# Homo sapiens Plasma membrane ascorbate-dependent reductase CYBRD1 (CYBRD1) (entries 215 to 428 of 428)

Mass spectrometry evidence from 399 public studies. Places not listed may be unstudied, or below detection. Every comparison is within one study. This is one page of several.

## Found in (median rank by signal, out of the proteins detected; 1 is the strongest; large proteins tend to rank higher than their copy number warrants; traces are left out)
GAMG cells — no. 4500 of 7400 (1 study)
TIG-3 cells — no. 4300 of 6700 (1 study)
HFFF2 cells — no. 4300 of 6700 (1 study)
cerebral organoids — no. 4200 of 6100 (1 study)
brain endothelial cells — no. 4900 of 8500 (1 study)
SET-2 cells — no. 4100 of 5900 (1 study)
kidney endothelial cells — no. 5000 of 8500 (1 study)
medulloblastoma — no. 4700 of 7700 (2 studies, 4300 to 5100)
HCT116 cells — no. 4600 of 7200 (5 studies, 2400 to 5700)
MCF7 cells — no. 4500 of 6900 (1 study)
retinal pigment epithelium — no. 4600 of 7100 (1 study)
lung endothelial cells — no. 5000 of 8500 (1 study)
iPSC-derived macrophages — no. 4600 of 7200 (2 studies, 3500 to 5800)
LPS141 cells — no. 4500 of 6600 (1 study)
U2OS cells — no. 5000 of 8300 (2 studies, 3800 to 6200)
blood outgrowth endothelial cells — no. 5100 of 8300 (1 study)
HT-1080 cells — no. 5200 of 8500 (2 studies, 5100 to 5300)
EBC-1 cells — no. 4800 of 7100 (1 study)
medulloblastoma tumor — no. 5200 of 8300 (1 study)
iPSC-derived astrocytes (Homo sapiens with JC polyomavirus) — no. 5000 of 7600 (1 study)
Jurkat cells — no. 4900 of 7200 (6 studies, 1100 to 5900)
K562 cells — no. 5100 of 7700 (3 studies, 4000 to 5400)
SK-N-BE(2) cells — no. 5100 of 7600 (1 study)
hippocampal graft (Homo sapiens with Mus musculus) — no. 5200 of 7600 (1 study)
1321N1 cells — no. 6200 of 11000 (1 study)
1BR3-hTERT cells — no. 5200 of 7400 (1 study)
SK-MEL-28 cells — no. 6800 of 11000 (1 study)

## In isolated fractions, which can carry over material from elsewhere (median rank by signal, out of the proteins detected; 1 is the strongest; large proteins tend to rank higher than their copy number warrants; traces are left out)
ARPE-19 cells, early endosomes — no. 69 of 2600 (1 study)
foreskin fibroblasts, nucleus — no. 95 of 4500 (1 study)
Jurkat cells, extracellular vesicles — no. 170 of 4600 (1 study)
ARPE-19 cells, late endosomes — no. 150 of 2400 (1 study)
dermal fibroblasts, extracellular matrix — no. 120 of 1400 (1 study)
lung, extracellular vesicles — no. 170 of 1800 (1 study)
vascular smooth muscle cells, extracellular vesicles — no. 260 of 3900 (1 study)
ARPE-19 cells, extracellular vesicles — no. 190 of 1700 (1 study)
red blood cells, membranes — no. 160 of 1100 (1 study)
SK-N-AS cells, plasma membrane — no. 430 of 4400 (1 study)
urine, extracellular vesicles — no. 240 of 1300 (6 studies, 66 to 560)
engineered vascular tissue, soluble extract — no. 640 of 8100 (1 study)
amniotic fluid, extracellular vesicles — no. 520 of 2600 (2 studies, 280 to 750)
ascites, extracellular vesicles — no. 410 of 1500 (1 study)
MCF10A cells, extracellular vesicles — no. 490 of 2100 (1 study)
myoblasts, membranes — no. 620 of 3000 (1 study)
N/TERT keratinocytes, cell surface — no. 610 of 2800 (1 study)
MRC-5 cells, membranes — no. 630 of 2800 (1 study)
adipocytes, mitochondria — no. 540 of 2000 (1 study)
fibroblasts, mitochondria-enriched membranes — no. 670 of 3100 (1 study)
virions (Human betaherpesvirus 5 with Homo sapiens) — no. 740 of 2800 (1 study)
lung, soluble fraction — no. 680 of 2300 (1 study)
A549 cells, late endosomes (Homo sapiens with Influenza A virus) — no. 1400 of 7200 (1 study)
glioblastoma cells, mitochondria-associated membranes — no. 1500 of 7500 (1 study)
U2OS cells, mitochondrial membranes — no. 1100 of 3600 (1 study)
engineered vascular tissue, ECM-enriched extract (guanidine) — no. 1700 of 7800 (1 study)
A549 cells, early endosomes (Homo sapiens with Influenza A virus) — no. 1700 of 7400 (1 study)
foreskin fibroblasts, cytoplasm — no. 1700 of 5900 (1 study)

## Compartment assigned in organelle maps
plasma membrane — MRC-5 cells, fibroblasts, HFFF2 cells, U2OS cells, SGBS adipocytes, SGBS preadipocytes, THP-1 cells

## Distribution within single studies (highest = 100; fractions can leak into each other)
pleura cancer cell lines 100, central nervous system cancer cell lines 42, thyroid cancer cells 42, urinary tract cancer cells 24, down to prostate cancer cell lines 4
PC-3 cells 100, RERF-LC-KJ cells 23
hCMEC/D3 cells plasma membrane 100, hCMEC/D3 cells crude membranes 62, HBMEC/ciB cells plasma membrane 16, HBMEC/ciB cells crude membranes 10
HCC1569 cells 100, BT-549 cells 78, HCC70 cells 77, HCC1937 cells 65, down to MCF7 cells 22
HCC1419 cells 100, MDA-MB-157 cells 93, SUM149PT cells 74, BT-20 cells 74, down to MCF7 cells 15
SUM185PE cells 100, MDA-MB-231 cells 88, MDA-MB-453 cells 85, BT-549 cells 54, down to MDA-MB-468 cells 38
RPMI-7951 cells 100, G-361 cells 53, SK-MEL-1 cells 13, A375 cells 12, down to SH-4 cells 4
CCRF-HSB-2 cells 100, CCRF-SB cells 65, NALM-16 cells 60, COG-LL-356h cells 55, down to SEM cells 16
foreskin fibroblasts 100
skull 100, vertebra 48, pelvis 32
white adipose tissue 100, stromal vascular fraction 87, adipocytes 39
SNU-387 cells 100, SNU-182 cells 15, HLE cells 12, PH5CH hepatocytes 11, down to PLC/PRF/5 cells 7
SK-MEL-2 cells 100, BLM cells 75, SK-MEL-147 cells 65, A431 cells 64, down to Jurkat cells 23
SW1990 cells 100, AsPC-1 cells 17, MIA PaCa-2 cells 9, HPAC cells 2
SNU-387 cells 100, PH5CM-LTb1 cells 22, PH5CH-LTm cells 17, SNU-182 cells 15, down to PLC/PRF/5 cells 7
GIN31 cells 100, astrocytes 27, GIN8 cells 24
GIN31 cells membranes 100, GIN8 cells membranes 25, astrocytes membranes 23, GIN28 cells membranes 18
CaOV3 cells 100, SK-OV-3 cells 61, KURAMOCHI cells 34, ES-2 cells 31, down to A2780 cells 26
fractions of HEK293T cells: REEP5-positive ER membrane vesicles 100, microsomes 27, whole 10
fractions of HEK293T cells: SEC61b-positive ER membrane vesicles 100, microsomes 39, whole 21
fractions of MDA-MB-231 cells: small extracellular vesicles 100, blebbisomes 31, motile vesicles 27, large extracellular vesicles 13

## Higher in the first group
6 Gy irradiation (48 h) vs untreated, in PBRM1 knockout cells — human 1BR3-hTERT immortalized fibroblasts — 1.8× (n=2)
gefitinib (48 h) vs untreated, both with control siRNA — human A431 epidermoid carcinoma cells — 1.3× (n=3)
TGS1 knockdown vs control shRNA — human acute myeloid leukaemia cells — 1.6× (n=3)
term vs second trimester gestation — extracellular vesicles isolated from human amniotic fluid — 18× (n=6)
osteogenic induction for 14 days vs growth medium (day 0), mock control cells — human ASC/TERT1 adipose-derived mesenchymal stem cells carrying an empty vector — 2.5× (n=3)
hESC-macrophage engraftment vs no macrophages, day 14 — engineered cardiac microtissues from human embryonic stem cell-derived cardiomyocytes and fibroblasts — 2.3× (n=9)
differentiated cells vs stem cells — differentiated epithelial cells of human colon organoids grown in vitro vs stem cells of human colon organoids grown in vitro — 1.6× (n=3)
1% O2 vs 20% O2 for 7 days — primary human coronary artery endothelial cells cultured for 7 days — quantified only in 1% O2 (n=5)
conversion into adipocyte-like cells vs non-converted fibroblasts — normal human dermal fibroblasts cultured in vitro — 1.7× (n=6)
120 days of differentiation vs undifferentiated stem cells — human neocortex-derived neuroepithelial stem cell cultures — 4.3× (n=2)
embryoid body differentiation vs undifferentiated stem cells — embryoid bodies differentiated from human H9 embryonic stem cells vs human H9 embryonic stem cells — 1.5× (n=3)
orthochromatic stage vs polychromatophilic stage — FACS-sorted erythroid cells from in vitro differentiation of human CD34+ hematopoietic stem and progenitor cells — 1.5× (n=4)
invasive carcinoma vs FOXJ1-negative epithelium — laser-microdissected epithelial cells from human fallopian tube lesions and high-grade serous carcinoma — 1.7× (n=6)
YRDC knockdown vs control knockdown, both in high threonine medium — human GSC456 glioblastoma stem cells — 2.2× (n=4)
GTPBP8 knockout vs wild type — mitochondria isolated from human HEK293 cells — 2× (n=3)
COX6B1 knockout vs wild type — human HEK293 cells — 2.2× (n=3)
ATP5F1B knockout vs wild type — human HEK293 cells — 2.6× (n=3)
SDHA knockout vs control — human HEK293 cells — 2.6× (n=3)
hypoxia (1% O2, 1 week) vs normoxia (21% O2) — human HEK293 wild-type cells — 1.6× (n=3)
chronic heat stress 39 °C for 4 days vs 37 °C, wild type — human HEK293T cells — 3.3× (n=3)
chronic heat stress 39 °C for 4 days vs 37 °C, Hsp90α knockout — human HEK293T cells — 2.4× (n=3)
day 11 vs day 7 of culture — human hematopoietic stem cells cultured ex vivo — quantified only in Day 11 (n=4)
Torin2 (24 h) vs DMSO — human HMC3 microglial cells — 1.9× (n=3)
ionizing radiation-induced senescence vs proliferating cells — human hTERT RPE-1 retinal pigment epithelial cells — 1.7× (n=4)
day 7 vs day 0 of differentiation — human imBMEP-A immortalized bone marrow erythroid progenitor cells — quantified only in Day 7 (n=8)
serum starvation (0.01% FBS, 1 day) vs complete medium — proliferative early-passage human IMR90 lung fibroblasts — 1.5× (n=3)
MYLIP knockdown vs non-targeting control — lysosomes isolated by Lyso-IP from human K562 CRISPRi cells (total lysosomal extract) — 1.5× (n=3)
50 µM forskolin (24 h) vs ethanol solvent control — human KGN granulosa tumor cells — 1.7× (n=3)
differentiation day 1 (24 h) vs proliferating myoblasts (day -1) — immortalized human KM155C25 skeletal muscle satellite cells — 1.5× (n=3)
differentiation day 2 (48 h) vs proliferating myoblasts (day -1) — immortalized human KM155C25 skeletal muscle satellite cells — 1.6× (n=3)
differentiation day 3 (72 h) vs proliferating myoblasts (day -1) — immortalized human KM155C25 skeletal muscle satellite cells — 1.6× (n=3)
differentiation day 4 (96 h) vs proliferating myoblasts (day -1) — immortalized human KM155C25 skeletal muscle satellite cells — 1.6× (n=3)
MDA-MB-231 triple-negative breast cancer cells vs non-tumorigenic MCF-10A cells — human MDA-MB-231 breast cancer cells vs human MCF-10A breast epithelial cells — 2.6× (n=9)
radioresistant vs parental (radiosensitive) — human MDA-MB-231 triple-negative breast cancer cells — 2.5× (n=3)
day 2 vs day 0 of adipogenic induction, no inhibitor — human mesenchymal stem cells during induced adipogenic differentiation — 3.7× (n=3)
doxycycline-induced EWSR1-FLI1 knockdown vs untreated — human MHH-ES-1 Ewing sarcoma cells with doxycycline-inducible EWSR1-FLI1 shRNA — 2.1× (n=3)
crenolanib plus HPI-1 combination vs DMSO control — human MOLM-14 acute myeloid leukemia cells — 1.5× (n=3)
day 10 vs day 1 of differentiation, without IGF1 — primary human myotubes differentiated in culture from skeletal muscle myoblasts in serum-free medium — 2.1× (n=4)
day 10 vs day 1 of differentiation, with IGF1 — primary human myotubes differentiated in culture from skeletal muscle myoblasts in serum-free medium — 1.8× (n=4)
IFN-γ (48 h) vs no IFN-γ, both with PTP4A1 siRNA — human NCI-H1944 lung adenocarcinoma cells — 1.3× (n=3)
EZH2 inhibitor vs DMSO — human OCI-Ly18 diffuse large B cell lymphoma cells — 1.7× (n=4)
MEK inhibitor (72 h) vs DMSO — human high-grade serous ovarian cancer cells — 1.6× (n=3)
sotorasib (5 days) vs DMSO — human pancreatic ductal adenocarcinoma cells — 1.5× (n=3)
doxycycline-induced EWSR1-FLI1 knockdown vs untreated — human RD-ES Ewing sarcoma cells with doxycycline-inducible EWSR1-FLI1 shRNA — 2.3× (n=3)
palbociclib 6 days vs 2 days — human RPE1 cells arrested in G1 with palbociclib — 1.5× (n=3)
FT671 vs DMSO, undifferentiated — human SH-SY5Y neuroblastoma cells — 2.7× (n=3)
differentiation for 10 days vs undifferentiated, wild type — human SH-SY5Y neuroblastoma cells — 2.1× (n=3)
sham-irradiated cultures at 7 days vs 1 day — 3D aggregates of human embryonic stem cell-derived cardiomyocytes (H9 line), 60 days old — 2× (n=5)
semantic dementia vs non-demented controls — laser-microdissected grey matter of temporal cortex from human post-mortem brain — 1.6× (n=22)
temozolomide for 6 days vs untreated — human U251 glioblastoma cells under continuous temozolomide treatment — 1.6× (n=5)
DON plus prostratin vs untreated — human U937 promonocytic cells — 1.8× (n=3)
aging vs control — human WI-38 fibroblast cells — 2.6×

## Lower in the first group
22Rv1 prostate cancer cells vs benign RWPE-1 cells, both in MEM — human 22Rv1 prostate cancer cells vs human RWPE-1 benign prostate epithelial cells — quantified only in RWPE-1 MEM (n=3)
adrenocortical tumour vs normal adrenal tissue — adrenal gland tissue from children — 3.3× (n=32)
triple-negative breast tumor vs matched adjacent non-tumor tissue — surgically resected breast tissue from patients with triple-negative breast cancer — 1.6× (n=9)
colorectal cancer tumor vs adjacent normal tissue — colon tissue from colorectal cancer patients — 1.6× (n=45)
doxycycline-induced anti-PRSS35 shRNA vs anti-PRSS35 shRNA without doxycycline (DMSO) — extracellular matrix purified from cultured human dermal fibroblasts with inducible shRNA, treated with sorbitol — 2.7× (n=3)
30 days of differentiation vs undifferentiated stem cells — human neocortex-derived neuroepithelial stem cell cultures — 1.8× (n=3)
rosiglitazone vs solvent control — adipocytes differentiated in culture from stromal vascular fraction cells of human subcutaneous adipose tissue — 1.6× (n=7)
HCMV infection (72 h) vs mock, in ZAP knockout cells — human HFF-1 foreskin fibroblasts — 1.6× (n=4)
ulcer edge vs paired non-involved tissue — ileal biopsies from patients with Crohn's disease — 2.2× (n=8)
iPSC 201B7 vs parental dermal fibroblasts — human induced pluripotent stem cells 201B7 vs human dermal fibroblasts HDF1388 in culture — quantified only in Fibroblasts (n=3)
lesional vs non-lesional skin of psoriasis patients — laser-microdissected inner epidermis (excluding stratum corneum) of human skin biopsies — 2.2× (n=8)
lesional psoriasis skin vs healthy control skin — laser-microdissected inner epidermis (excluding stratum corneum) of human skin biopsies — 2.2× (n=8)
chronic BRAF-inhibitor resistant vs parental, both DMSO-treated — human K029A melanoma cells — 3.9× (n=3)
ATP6V1E1 knockdown vs non-targeting control — lysosomes isolated by Lyso-IP from human K562 CRISPRi cells (total lysosomal extract) — 1.6× (n=3)
hepatocellular carcinoma vs intrahepatic cholangiocarcinoma on normal liver — fresh-frozen tumour tissue from patients with liver or bile duct cancers — 5.7× (n=6)
LNCaP prostate cancer cells vs benign RWPE-1 cells, both in MEM — human LNCaP prostate cancer cells vs human RWPE-1 benign prostate epithelial cells — quantified only in RWPE-1 MEM (n=3)
lung tumor vs normal tumor-adjacent tissue — lung tissue of non-small cell lung cancer patients — 2.6× (n=25)
large cell neuroendocrine carcinoma vs adenocarcinoma — early-stage non-small cell lung cancer tumours — 1.4× (n=10)
IGF1 supplementation vs none, day 3 of differentiation — primary human myotubes differentiated in culture from skeletal muscle myoblasts in serum-free medium — 1.6× (n=4)
IGF1 supplementation vs none, day 5 of differentiation — primary human myotubes differentiated in culture from skeletal muscle myoblasts in serum-free medium — 1.8× (n=4)
IGF1 supplementation vs none, day 7 of differentiation — primary human myotubes differentiated in culture from skeletal muscle myoblasts in serum-free medium — 1.8× (n=4)
IGF1 supplementation vs none, day 8 of differentiation — primary human myotubes differentiated in culture from skeletal muscle myoblasts in serum-free medium — 1.9× (n=4); this study has 2 more such comparisons
PC3 prostate cancer cells vs benign RWPE-1 cells, both in MEM — human PC3 prostate cancer cells vs human RWPE-1 benign prostate epithelial cells — 16× (n=3)
signet ring carcinoma cells vs non-cancerous epithelial cells — laser-microdissected cells from formalin-fixed prostate tissue of a patient with signet ring cell carcinoma — 2× (n=3)
48 h after enzymatic dissociation vs undissociated monolayer — human induced pluripotent stem cell-derived retinal pigment epithelium monolayers — 1.7× (n=3)
enlarged cells vs contact-inhibited cells, both in palbociclib for 6 days — human RPE1 cells arrested in G1 with palbociclib — 1.4× (n=3)
rosiglitazone vs DMSO (8 days) — in vitro differentiated human SGBS adipocytes — 2.6× (n=3)
10 µM TBBPS vs DMSO (8 days) — in vitro differentiated human SGBS adipocytes — 1.9× (n=4)
10 µM TCBPS vs DMSO (8 days) — in vitro differentiated human SGBS adipocytes — 2× (n=4)
7 days after wounding vs 1 day after wounding — full-thickness skin biopsies from leg wounds of healthy older adults — 1.8× (n=14)
SW620 vs SW480 cells — human SW620 colorectal adenocarcinoma cells vs human SW480 colorectal adenocarcinoma cells — 1.5× (n=3)
laminar shear stress vs static — human umbilical vein endothelial cells (HUVEC) cultured under flow or static conditions — 1.8× (n=4)
fibroid vs myometrium — uterine fibroid tissue from women undergoing surgery vs uterine myometrium tissue from women undergoing surgery for uterine fibroids — 1.5× (n=39)

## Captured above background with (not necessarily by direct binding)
extracellular vesicles vs conditioned medium — extracellular vesicles from primary human adipose-derived stem/stromal cells cultured in serum-free medium vs conditioned medium of primary human adipose-derived stem/stromal cells cultured in serum-free medium — quantified only in ASC vesicles (n=3)
anti-AAK1 IP from wild-type vs AAK1 knockout cells — anti-AAK1 immunoprecipitates from human hTERT RPE1 cells — 8.7× (n=4)
probe 1 vs Navtemadlin alone without probe — streptavidin-enriched proteins from human SJSA-1 cells photo-crosslinked with clickable probes — quantified only in Probe 1 (n=4)
probe 2 vs Navtemadlin alone without probe — streptavidin-enriched proteins from human SJSA-1 cells photo-crosslinked with clickable probes — quantified only in Probe 2 (n=4)
OB-b3 probe (1 µM) vs null probe (20 µM) — biotin-azide Neutravidin pull-downs of photo-crosslinked probe-labelled proteins from human SJSA-1 cells — quantified only in OB-b3 probe (n=4)
OP-1 probe (10 µM) vs null probe (20 µM) — biotin-azide Neutravidin pull-downs of photo-crosslinked probe-labelled proteins from human SJSA-1 cells — quantified only in OP-1 probe (n=4)
OB-b3 probe vs parent compound OB-b alone — streptavidin-type (NeutrAvidin) enrichment of probe-labelled proteins from human SJSA-1 cells — quantified only in probe (n=4)

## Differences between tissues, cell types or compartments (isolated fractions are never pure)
embryonal carcinoma cells vs foreskin fibroblasts — Homo sapiens — quantified only in Fibroblasts (n=3)
adipocyte-fraction EVs vs stromal vascular fraction EVs — Homo sapiens extracellular vesicles — 2.5× lower (n=11)
primary adipocytes vs stromal vascular fraction — Homo sapiens — 2.2× lower (n=7)
density fraction 7 (mitochondria-enriched EVs) vs fraction 4 (endo-lysosomal-enriched EVs) — extracellular vesicles isolated by density gradient from postmortem brain tissue of individuals with Alzheimer's disease — 1.7× lower (n=8)
immune-enriched vs tumor-enriched cellular neighborhood — archival FFPE triple-negative breast cancer tissue, laser-microdissected cellular neighborhoods — 2.1× lower (n=4)
isolated cerebral vessels vs bulk cortical tissue — cortical brain tissue of healthy adult humans — 24× higher (n=4)
embryonic stem cells vs foreskin fibroblasts — Homo sapiens — quantified only in Fibroblasts (n=3)
epithelium overlying fibroblastic foci vs IPF alveoli — laser-capture microdissected formalin-fixed lung tissue from humans — 2.4× lower (n=11)
fibroblasts vs iPSCs — Homo sapiens — 7.4× higher (n=3)
nuclear vs cytoplasmic fraction, mock-infected — Homo sapiens foreskin fibroblasts — 28× higher (n=3)
HBMEC/ciB vs hCMEC/D3 plasma membrane — Homo sapiens plasma membrane — 5.8× lower (n=3)
plasma membrane vs crude membrane in hCMEC/D3 cells — Homo sapiens hCMEC/D3 cells — 1.5× higher (n=3)
immortalized HCMEC/D3 cells vs primary HBMVEC — Homo sapiens — 1.6× higher (n=3)
hepatic stellate cells vs hepatocytes — Homo sapiens — quantified only in Stellate cells (n=3)
KURAMOCHI vs CAOV3 cells — Homo sapiens — 3× lower (n=6)
MoVes vs small EVs — extracellular vesicles from human MDA-MB-231 breast cancer cells — 3.5× lower (n=3)
islets vs exocrine tissue, non-pregnant — Homo sapiens — 1.8× lower (n=6)
large EVs vs small EVs, both from non-demented controls — Homo sapiens prefrontal cortex — 2.1× lower (n=3, technical repeats)
skull vs pelvis — Homo sapiens — 2.8× higher (n=15)
skull vs vertebra — Homo sapiens — 2.1× higher (n=15)

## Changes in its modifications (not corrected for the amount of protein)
S248 phosphorylation (Q53TN4): RICTOR shRNA vs scrambled shRNA, both not irradiated — human ACHN kidney cancer cells with RICTOR shRNA vs human ACHN kidney cancer cells with scrambled shRNA — 3× lower (n=4)
S248 phosphorylation (Q53TN4): RICTOR shRNA vs scrambled shRNA, both after ionizing irradiation — human ACHN kidney cancer cells with RICTOR shRNA vs human ACHN kidney cancer cells with scrambled shRNA — 3.1× lower (n=4)
S248 phosphorylation (Q53TN4): monkeypox virus infection (12 h) vs mock — human foreskin fibroblast HFF-1 cells — 3.6× higher (n=5)
S248 phosphorylation (Q53TN4): 10% serum (10 min) vs untreated — human MIA PaCa-2 cells — 2.6× higher (n=4)
S248 phosphorylation (Q53TN4): 10% serum (10 min) vs untreated — human ML-1 cells — 1.8× higher (n=4)
S248 phosphorylation (Q53TN4): differentiated adipocytes (solvent) vs preadipocytes — differentiated human SGBS adipocytes at day 12 vs human SGBS preadipocytes — 9.1× higher (n=4)
S253 phosphorylation (Q53TN4): 2 µM rosiglitazone vs solvent control — differentiated human SGBS adipocytes at day 12 — 2.3× lower (n=4)
S253 phosphorylation (Q53TN4): differentiated adipocytes (solvent) vs preadipocytes — differentiated human SGBS adipocytes at day 12 vs human SGBS preadipocytes — quantified only in solvent (n=4)
S253 phosphorylation (Q53TN4): 10 µM ALGERNON (72 h) vs untreated — human U251 glioblastoma cells — 1.6× lower (n=4)
S260 phosphorylation (Q53TN4): hypoxia and glucose deprivation vs normoxia and glucose-replete — human 5637 bladder cancer cells — 1.8× higher (n=3)
S260 phosphorylation (Q53TN4): DYRK1A(WT)-SFB overexpression vs parental — human RPE-1 retinal pigment epithelial cells — 1.8× higher (n=4)
S260 phosphorylation (Q53TN4): kinase-dead DYRK1A(K188R)-SFB vs wild-type DYRK1A-SFB overexpression — human RPE-1 retinal pigment epithelial cells — 1.8× lower (n=4)
S260 phosphorylation (Q53TN4): 2 µM rosiglitazone vs solvent control — differentiated human SGBS adipocytes at day 12 — 5.1× lower (n=4)
S260 phosphorylation (Q53TN4): differentiated adipocytes (solvent) vs preadipocytes — differentiated human SGBS adipocytes at day 12 vs human SGBS preadipocytes — 64× higher (n=4)
S262 phosphorylation (Q53TN4): 2 µM rosiglitazone vs solvent control — differentiated human SGBS adipocytes at day 12 — 5.9× lower (n=4)
S262 phosphorylation (Q53TN4): differentiated adipocytes (solvent) vs preadipocytes — differentiated human SGBS adipocytes at day 12 vs human SGBS preadipocytes — quantified only in solvent (n=4)
S284 phosphorylation (Q53TN4): cardiac progenitor cell EVs (30 min) vs PBS — human HMEC-1 microvascular endothelial cells — 2× higher (n=3)
S284 phosphorylation (Q53TN4): calcium ionophore-derived EVs (30 min) vs PBS — human HMEC-1 microvascular endothelial cells — 1.8× lower (n=3)
S284 phosphorylation (Q53TN4): kinase-dead DYRK1A(K188R)-SFB vs wild-type DYRK1A-SFB overexpression — human RPE-1 retinal pigment epithelial cells — 3.5× lower (n=4)
S284 phosphorylation (Q53TN4): 2 µM rosiglitazone vs solvent control — differentiated human SGBS adipocytes at day 12 — 17× lower (n=4)
T241 phosphorylation (Q53TN4): cisplatin for 24 h vs untreated, V5 control cells — human OVCAR5 ovarian cancer cells — 1.6× lower (n=4)
T285 phosphorylation (Q53TN4): 10% serum (10 min) vs untreated — human DLD-1 cells — 1.5× lower (n=4)
T285 phosphorylation (Q53TN4): kinase-dead DYRK1A(K188R)-SFB vs wild-type DYRK1A-SFB overexpression — human RPE-1 retinal pigment epithelial cells — 3.4× lower (n=4)
T285 phosphorylation (Q53TN4): 2 µM rosiglitazone vs solvent control — differentiated human SGBS adipocytes at day 12 — 17× lower (n=4)
T285 phosphorylation (Q53TN4): differentiated adipocytes (solvent) vs preadipocytes — differentiated human SGBS adipocytes at day 12 vs human SGBS preadipocytes — 66× higher (n=4)